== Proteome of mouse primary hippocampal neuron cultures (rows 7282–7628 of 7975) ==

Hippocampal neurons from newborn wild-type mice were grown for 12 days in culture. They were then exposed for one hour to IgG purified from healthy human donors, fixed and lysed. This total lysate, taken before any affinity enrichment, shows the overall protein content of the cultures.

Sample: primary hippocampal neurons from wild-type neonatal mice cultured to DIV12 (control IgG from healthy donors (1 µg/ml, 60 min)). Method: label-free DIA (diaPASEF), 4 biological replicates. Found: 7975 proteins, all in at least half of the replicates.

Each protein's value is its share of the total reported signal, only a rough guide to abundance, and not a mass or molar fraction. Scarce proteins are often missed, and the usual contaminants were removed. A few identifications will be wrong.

gene,description,share (ppm)
Stard10,START domain-containing protein 10,8.3
Map2k5,Dual specificity mitogen-activated protein kinase kinase 5,8.3
Prorsd1,Prolyl-tRNA synthetase associated domain-containing protein 1,8.3
Pdrg1,p53 and DNA damage-regulated protein 1,8.3
Fut9,4-galactosyl-N-acetylglucosaminide 3-alpha-L-fucosyltransferase 9,8.3
Cyp2u1,Cytochrome P450 2U1,8.3
Slc29a1,Equilibrative nucleoside transporter 1,8.3
Ep300,Histone acetyltransferase p300,8.3
Pkp1,Plakophilin-1,8.3
Atg13,Autophagy-related protein 13,8.3
Rnf146,E3 ubiquitin-protein ligase RNF146,8.3
Mdc1,Mediator of DNA damage checkpoint protein 1,8.3
Ddx56,Probable ATP-dependent RNA helicase DDX56,8.3
Ccp110,Centriolar coiled-coil protein of 110 kDa,8.2
Zfp729a,Zinc finger protein 729a,8.2
St3gal3,"CMP-N-acetylneuraminate-beta-1,4-galactoside alpha-2,3-sialyltransferase",8.2
Trim44,Tripartite motif-containing protein 44,8.2
P2rx7,P2X purinoceptor 7,8.2
Ppie,Peptidyl-prolyl cis-trans isomerase E,8.2
Plekhm1,Pleckstrin homology domain-containing family M member 1,8.2
Clcn2,Chloride channel protein 2,8.2
E2f4,Transcription factor E2F4,8.2
Manba,Beta-mannosidase,8.2
Slc39a14,Metal cation symporter ZIP14,8.2
Grm8,Metabotropic glutamate receptor 8,8.2
Eef2k,Eukaryotic elongation factor 2 kinase,8.2
Kcnip4,Kv channel-interacting protein 4,8.2
Abhd14b,Putative protein-lysine deacylase ABHD14B,8.2
Kmt2a,Histone-lysine N-methyltransferase 2A,8.2
Rnf121,E3 ubiquitin ligase Rnf121,8.1
Garre1,Granule associated Rac and RHOG effector 1,8.1
Cdyl,Chromodomain Y-like protein,8.1
Cstf2t,Cleavage stimulation factor subunit 2 tau variant,8.1
Cemip2,Cell surface hyaluronidase,8.1
Furin,Furin,8.1
Col25a1,Collagen alpha-1(XXV) chain,8.1
Pde4a,"3',5'-cyclic-AMP phosphodiesterase 4A",8.1
Ppwd1,Peptidylprolyl isomerase domain and WD repeat-containing protein 1,8
Tfb2m,"Dimethyladenosine transferase 2, mitochondrial",8
Mocs1,Molybdenum cofactor biosynthesis protein 1,8
Mzt2,Mitotic-spindle organizing protein 2,8
Ppp2r2b,Serine/threonine-protein phosphatase 2A 55 kDa regulatory subunit B beta isoform,8
Lrrc37,Leucine rich repeat containing 37,8
Pknox2,Homeobox protein PKNOX2,8
Nog,Noggin,8
Tceal3,Transcription elongation factor A protein-like 3,8
E2f3,Transcription factor E2F3,8
Adck5,Uncharacterized aarF domain-containing protein kinase 5,8
Tulp4,Tubby-related protein 4,8
Phospho2,Pyridoxal phosphate phosphatase PHOSPHO2,8
Map3k9,Mitogen-activated protein kinase kinase kinase 9,7.9
Uckl1,Uridine-cytidine kinase-like 1,7.9
Pola1,DNA polymerase alpha catalytic subunit,7.9
Pitpnm3,Membrane-associated phosphatidylinositol transfer protein 3,7.9
Zfp266,Zinc finger protein 266,7.9
R3hdm1,R3H domain containing 1,7.9
Q0VG49,Uncharacterized protein C15orf61 homolog,7.9
Tmed1,Transmembrane emp24 domain-containing protein 1,7.9
Bmpr1a,Bone morphogenetic protein receptor type-1A,7.9
Arhgap10,Rho GTPase-activating protein 10,7.9
Dimt1,Dimethyladenosine transferase,7.9
Frem2,FRAS1-related extracellular matrix protein 2,7.9
Nr3c1,Glucocorticoid receptor,7.9
Gpatch1,G patch domain-containing protein 1,7.9
Jag1,Protein jagged-1,7.9
Fah,Fumarylacetoacetase,7.9
Dcbld1,"Discoidin, CUB and LCCL domain-containing protein 1",7.8
Pigb,"GPI alpha-1,2-mannosyltransferase 3",7.8
Pcdhga4,Protocadherin gamma-A4,7.8
Bok,Bcl-2-related ovarian killer protein,7.8
Mex3a,Mex3 RNA binding family member A,7.8
Pde8b,"High affinity cAMP-specific and IBMX-insensitive 3',5'-cyclic phosphodiesterase 8B",7.8
Khdc4,KH homology domain-containing protein 4,7.8
Ldhd,"Probable D-lactate dehydrogenase, mitochondrial",7.8
Cgref1,Cell growth regulator with EF hand domain protein 1,7.8
Crlf1,Cytokine receptor-like factor 1,7.8
Bcl9,B-cell CLL/lymphoma 9 protein,7.8
Nme4,"Nucleoside diphosphate kinase, mitochondrial",7.8
Gmeb2,Glucocorticoid modulatory element-binding protein 2,7.8
Tfdp1,Transcription factor Dp-1,7.8
Fzd9,Frizzled-9,7.8
Taf5l,TAF5-like RNA polymerase II p300/CBP-associated factor-associated factor 65 kDa subunit 5L,7.8
Gemin6,Gem-associated protein 6,7.8
Ncapg2,Condensin-2 complex subunit G2,7.8
Mfsd5,Molybdate-anion transporter,7.8
Kctd10,BTB/POZ domain-containing adapter for CUL3-mediated RhoA degradation protein 3,7.7
Bms1,"BMS1 homolog, ribosome assembly protein (Yeast)",7.7
Rnaseh2c,Ribonuclease H2 subunit C,7.7
Igf1r,Insulin-like growth factor 1 receptor,7.7
Unc5b,Netrin receptor UNC5B,7.7
Polr2m,DNA-directed RNA polymerase II subunit GRINL1A,7.7
Epha10,Ephrin type-A receptor 10,7.7
Igfbp3,Insulin-like growth factor-binding protein 3,7.7
Phc2,Polyhomeotic-like protein 2,7.7
Cntnap5c,Contactin-associated protein like 5-3,7.7
Ift88,Intraflagellar transport protein 88 homolog,7.7
Bmper,BMP-binding endothelial regulator protein,7.7
Trub1,Pseudouridylate synthase TRUB1,7.7
Dixdc1,Dixin,7.7
Crppa,D-ribitol-5-phosphate cytidylyltransferase,7.7
Galnt14,Polypeptide N-acetylgalactosaminyltransferase 14,7.6
Kcnh2,Voltage-gated inwardly rectifying potassium channel KCNH2,7.6
Hopx,Homeodomain-only protein,7.6
Gm1604b,"Gene model 1604B, (NCBI)",7.6
Prkag3,5'-AMP-activated protein kinase subunit gamma-3,7.6
Shq1,Protein SHQ1 homolog,7.6
Nfxl1,"Nuclear transcription factor, X-box binding-like 1",7.6
Tulp3,Tubby-related protein 3,7.6
Rbm4,RNA-binding protein 4,7.6
Sharpin,Sharpin,7.6
Fhit,Bis(5'-adenosyl)-triphosphatase,7.6
Parp12,Protein mono-ADP-ribosyltransferase PARP12,7.6
Pkia,cAMP-dependent protein kinase inhibitor alpha,7.6
Pcdhgb7,Protocadherin gamma B7,7.6
Kptn,KICSTOR complex protein kaptin,7.6
Kank1,KN motif and ankyrin repeat domains 1,7.5
Polr1a,DNA-directed RNA polymerase I subunit RPA1,7.5
Arx,Homeobox protein ARX,7.5
Tcp11l2,T-complex protein 11-like protein 2,7.5
Fdx1,"Adrenodoxin, mitochondrial",7.5
Prim1,DNA primase small subunit,7.5
Cdkn2d,Cyclin-dependent kinase 4 inhibitor D,7.5
Pomt2,Protein O-mannosyl-transferase 2,7.5
Surf2,Surfeit locus protein 2,7.5
Knop1,Lysine-rich nucleolar protein 1,7.5
Synm,Synemin,7.4
N4bp2,NEDD4 binding protein 2,7.4
Sema5a,Semaphorin-5A,7.4
Brinp3,BMP/retinoic acid-inducible neural-specific protein 3,7.4
Timeless,Protein timeless homolog,7.4
Pfkfb4,"6-phosphofructo-2-kinase/fructose-2,6-bisphosphatase 4",7.4
Mospd3,Motile sperm domain-containing protein 3,7.4
Znf687,Zinc finger protein 687,7.4
Kif4,Chromosome-associated kinesin KIF4,7.4
Nup42,Nucleoporin NUP42,7.4
Nudt4,Diphosphoinositol polyphosphate phosphohydrolase 2,7.4
Samd1,Sterile alpha motif domain-containing protein 1,7.4
Trps1,Zinc finger transcription factor Trps1,7.4
Wnt7a,Protein Wnt-7a,7.3
Ttbk2,Tau-tubulin kinase 2,7.3
Pter,N-acetyltaurine hydrolase,7.3
Ahctf1,Protein ELYS,7.3
Ttc33,Tetratricopeptide repeat protein 33,7.3
Naa16,"N-alpha-acetyltransferase 16, NatA auxiliary subunit",7.3
Nle1,Notchless protein homolog 1,7.3
Med29,Mediator of RNA polymerase II transcription subunit 29,7.3
Naa80,N-alpha-acetyltransferase 80,7.3
Enox2,Ecto-NOX disulfide-thiol exchanger 2,7.3
Rere,Arginine-glutamic acid dipeptide repeats protein,7.3
Iap,IgE-binding protein,7.3
Xkr7,XK-related protein 7,7.3
Prmt2,Protein arginine N-methyltransferase 2,7.3
Camta2,Calmodulin-binding transcription activator 2,7.3
Ndor1,NADPH-dependent diflavin oxidoreductase 1,7.3
Vxn,Vexin,7.3
Mad2l1,Mitotic spindle assembly checkpoint protein MAD2A,7.3
Setd2,Histone-lysine N-methyltransferase SETD2,7.3
Notch1,Neurogenic locus notch homolog protein 1,7.3
Nhsl3,NHS-like protein 3,7.3
Ca10,Carbonic anhydrase-related protein 10,7.2
Kbtbd3,Kelch repeat and BTB domain-containing protein 3,7.2
Rbm11,Splicing regulator RBM11,7.2
Mknk1,MAP kinase-interacting serine/threonine-protein kinase 1,7.2
Pwp2,Periodic tryptophan protein 2 homolog,7.2
Spag1,Sperm-associated antigen 1,7.2
Clk3,Dual specificity protein kinase CLK3,7.2
Crip1,Cysteine-rich protein 1,7.2
Mbtps2,Membrane-bound transcription factor site-2 protease,7.2
Reep6,Receptor expression-enhancing protein 6,7.2
Emc6,ER membrane protein complex subunit 6,7.2
Selenon,Selenoprotein N,7.2
Syde1,Rho GTPase-activating protein SYDE1,7.2
Nbr1,Next to BRCA1 gene 1 protein,7.1
Tead1,Transcriptional enhancer factor TEF-1,7.1
Gramd2b,GRAM domain-containing protein 2B,7.1
Fbxo25,F-box only protein 25,7.1
Pcdhga6,Protocadherin gamma A6,7.1
Cacna1h,Voltage-dependent T-type calcium channel subunit alpha-1H,7.1
Cdk19,Cyclin-dependent kinase 19,7.1
Kirrel1,Kin of IRRE-like protein 1,7.1
Fbln1,Fibulin-1,7.1
Slc7a4,Cationic amino acid transporter 4,7.1
Cd82,CD82 antigen,7.1
Foxp1,Forkhead box protein P1,7.1
Fem1c,Protein fem-1 homolog C,7.1
Sumf1,Formylglycine-generating enzyme,7.1
Itfg2,KICSTOR complex protein ITFG2,7.1
Ddx49,Probable ATP-dependent RNA helicase DDX49,7.1
Syt16,Synaptotagmin-16,7.1
Dhx40,Probable ATP-dependent RNA helicase DHX40,7.1
Phf10,PHD finger protein 10,7
Nus1,Dehydrodolichyl diphosphate synthase complex subunit Nus1,7
Kcnmb4,Calcium-activated potassium channel subunit beta-4,7
Ntsr1,Neurotensin receptor type 1,7
Mob3a,MOB kinase activator 3A,7
Cntnap3,Contactin associated protein-like 3,7
Dbr1,Lariat debranching enzyme,6.9
Ctdsp1,Carboxy-terminal domain RNA polymerase II polypeptide A small phosphatase 1,6.9
Slc35e2a,Solute carrier family 35 member E2A,6.9
Mtif3,"Translation initiation factor IF-3, mitochondrial",6.9
2700097O09Rik,RIKEN cDNA 2700097O09 gene,6.9
Fgfr3,Fibroblast growth factor receptor 3,6.9
Casp9,Caspase-9,6.9
Sdad1,Protein SDA1 homolog,6.9
Cps1,"Carbamoyl-phosphate synthase [ammonia], mitochondrial",6.9
Col1a2,Collagen alpha-2(I) chain,6.9
Taf5,Transcription initiation factor TFIID subunit 5,6.9
Proser1,Proline and serine-rich protein 1,6.9
Scpep1,Retinoid-inducible serine carboxypeptidase,6.9
Fam107a,Actin-associated protein FAM107A,6.9
Pcdh20,Protocadherin-20,6.8
Megf11,Multiple epidermal growth factor-like domains protein 11,6.8
Nt5e,5'-nucleotidase,6.8
Zfp444,Zinc finger protein 444,6.8
Phc3,Polyhomeotic-like protein 3,6.8
Rock1,Rho-associated protein kinase 1,6.8
Igfbp4,Insulin-like growth factor-binding protein 4,6.8
Rfxap,Regulatory factor X-associated protein,6.8
Dalrd3,DALR anticodon-binding domain-containing protein 3,6.8
Mlxip,MLX-interacting protein,6.8
Tnfaip8,Tumor necrosis factor alpha-induced protein 8,6.8
Prim2,DNA primase large subunit,6.8
Hmgn3,High mobility group nucleosome-binding domain-containing protein 3,6.8
Cmtm5,CKLF-like MARVEL transmembrane domain-containing protein 5,6.8
Sdr9c7,Short-chain dehydrogenase/reductase family 9C member 7,6.8
Mfsd10,Major facilitator superfamily domain-containing protein 10,6.8
Haus5,HAUS augmin-like complex subunit 5,6.8
Gpalpp1,GPALPP motifs-containing protein 1,6.8
LRWD1,Leucine-rich repeat and WD repeat-containing protein 1,6.8
Pold2,DNA polymerase delta subunit 2,6.7
Pwwp2a,PWWP domain-containing protein 2A,6.7
Triobp,TRIO and F-actin-binding protein,6.7
Vmn2r98,"Vomeronasal 2, receptor 98",6.7
Med9,Mediator of RNA polymerase II transcription subunit 9,6.7
Cdk12,Cyclin-dependent kinase 12,6.7
Zkscan1,Zinc finger protein with KRAB and SCAN domains 1,6.7
Cln8,Protein CLN8,6.7
Slc35b3,Adenosine 3'-phospho 5'-phosphosulfate transporter 2,6.7
Fam167a,Protein FAM167A,6.7
Pecr,Peroxisomal trans-2-enoyl-CoA reductase,6.7
Gpn1,GPN-loop GTPase 1,6.7
Kif13a,Kinesin-like protein KIF13A,6.7
Rbl2,Retinoblastoma-like protein 2,6.7
Zeb1,Zinc finger E-box-binding homeobox 1,6.6
Znf365,Protein ZNF365,6.6
Scarb1,Scavenger receptor class B member 1,6.6
Gpatch4,G patch domain-containing protein 4,6.6
Senp6,Sentrin-specific protease 6,6.6
Morn4,MORN repeat-containing protein 4,6.6
Tmem185b,Transmembrane protein 185B,6.6
Pcdhb9,Protocadherin beta 9,6.6
Pcdhgb4,Protocadherin gamma B4,6.6
Utp15,U3 small nucleolar RNA-associated protein 15 homolog,6.6
Znf219,Zinc finger protein 219,6.6
Megf10,Multiple epidermal growth factor-like domains protein 10,6.6
Man2a1,Alpha-mannosidase 2,6.5
Sgcb,Beta-sarcoglycan,6.5
Grip2,Glutamate receptor interacting protein 2,6.5
Kif22,Kinesin-like protein KIF22,6.5
Mre11,Double-strand break repair protein MRE11,6.5
Bbc3,Bcl-2-binding component 3,6.5
Nell1,Protein kinase C-binding protein NELL1,6.5
Zmynd11,Zinc finger MYND domain-containing protein 11,6.5
Phyh,"Phytanoyl-CoA dioxygenase, peroxisomal",6.5
Kics2,KICSTOR subunit 2,6.5
Prickle1,Prickle-like protein 1,6.5
Slc38a9,Neutral amino acid transporter 9,6.5
Ppp1r3d,Protein phosphatase 1 regulatory subunit,6.5
Klhl36,Kelch-like protein 36,6.5
Tpst2,Protein-tyrosine sulfotransferase 2,6.5
Tnrc18,Trinucleotide repeat-containing gene 18 protein,6.5
Apbb3,Amyloid-beta A4 precursor protein-binding family B member 3,6.5
Naprt,Nicotinate phosphoribosyltransferase,6.5
Heatr5a,HEAT repeat-containing protein 5A,6.5
Pan3,PAN2-PAN3 deadenylation complex subunit Pan3,6.5
Pcdhgb6,Protocadherin gamma B6,6.5
Radil,Ras-associating and dilute domain-containing protein,6.4
Tprn,Taperin,6.4
Lsm10,U7 snRNA-associated Sm-like protein LSm10,6.4
Ralgds,Ral guanine nucleotide dissociation stimulator,6.4
Echdc2,"Enoyl-CoA hydratase domain-containing protein 2, mitochondrial",6.4
Trim47,E3 ubiquitin-protein ligase TRIM47,6.4
Nphp4,Nephrocystin-4,6.4
Gbp7,Guanylate-binding protein 7,6.4
Vav3,Guanine nucleotide exchange factor VAV3,6.4
Smn1,Survival motor neuron protein,6.4
Trim23,E3 ubiquitin-protein ligase TRIM23,6.3
Q32M26,Uncharacterized protein C11orf87 homolog,6.3
Med13,Mediator of RNA polymerase II transcription subunit 13,6.3
Dcp1b,mRNA-decapping enzyme 1B,6.3
Hdac8,Histone deacetylase 8,6.3
Slc48a1,Heme transporter HRG1,6.3
Ckap2,Cytoskeleton-associated protein 2,6.3
Pawr,PRKC apoptosis WT1 regulator protein,6.3
Samd10,Sterile alpha motif domain-containing protein 10,6.3
Nop14,Nucleolar protein 14,6.3
Pdgfb,Platelet-derived growth factor subunit B,6.3
Slc30a5,Proton-coupled zinc antiporter SLC30A5,6.3
Rell2,RELT-like protein 2,6.2
Med6,Mediator of RNA polymerase II transcription subunit 6,6.2
Tspan33,Tetraspanin-33,6.2
Kat6a,Histone acetyltransferase KAT6A,6.2
Swi5,DNA repair protein SWI5 homolog,6.2
Ikbip,Inhibitor of nuclear factor kappa-B kinase-interacting protein,6.2
Znf668,Zinc finger protein 668,6.2
Cluap1,Clusterin-associated protein 1,6.2
Flrt1,Leucine-rich repeat transmembrane protein FLRT1,6.2
Fam135a,Protein FAM135A,6.2
Pcdhgb1,Protocadherin gamma B1,6.2
Pbk,Lymphokine-activated killer T-cell-originated protein kinase,6.2
Rsbn1,Lysine-specific demethylase 9,6.2
Aga,N(4)-(beta-N-acetylglucosaminyl)-L-asparaginase,6.2
Rnf167,E3 ubiquitin-protein ligase RNF167,6.2
Urb1,Nucleolar pre-ribosomal-associated protein 1,6.1
Wdr73,Integrator complex assembly factor WDR73,6.1
Cdk2,Cyclin-dependent kinase 2,6.1
Brd7,Bromodomain-containing protein 7,6.1
Steep1,STING ER exit protein,6.1
Il1rapl1,Interleukin-1 receptor accessory protein-like 1,6.1
Polr3b,DNA-directed RNA polymerase III subunit RPC2,6.1
Mme,Neprilysin,6.1
Fbrsl1,Fibrosin-like 1,6.1
Nr2c2,Nuclear receptor subfamily 2 group C member 2,6.1
Azi2,5-azacytidine-induced protein 2,6
Frmpd1,FERM and PDZ domain-containing protein 1,6
Abtb2,Ankyrin repeat and BTB/POZ domain-containing protein 2,6
Gpr180,Integral membrane protein GPR180,6
Adgra1,Adhesion G protein-coupled receptor A1,6
St6galnac4,"Alpha-N-acetyl-neuraminyl-2,3-beta-galactosyl-1,3-N-acetyl-galactosaminide alpha-2,6-sialyltransferase",6
Ncapd3,Condensin-2 complex subunit D3,6
Grik4,"Glutamate receptor ionotropic, kainate 4",6
Fkrp,Ribitol 5-phosphate transferase FKRP,6
Mul1,Mitochondrial ubiquitin ligase activator of NFKB 1,5.9
Znf280d,Zinc finger protein 280D,5.9
Calcrl,Calcitonin gene-related peptide type 1 receptor,5.9
Dvl2,Segment polarity protein dishevelled homolog DVL-2,5.9
Itgbl1,Integrin beta-like protein 1,5.9
Atp12a,Potassium-transporting ATPase alpha chain 2,5.9
Bmal1,Basic helix-loop-helix ARNT-like protein 1,5.9
Camk1g,Calcium/calmodulin-dependent protein kinase type 1G,5.9
Cep43,Centrosomal protein 43,5.9
Meis2,Homeobox protein Meis2,5.9
Tspan2,Tetraspanin-2,5.8
Popdc1,Popeye domain-containing protein 1,5.8
Rlf,Rearranged L-myc fusion sequence,5.8
Mapk11,Mitogen-activated protein kinase 11,5.8
Sdsl,Serine dehydratase-like,5.8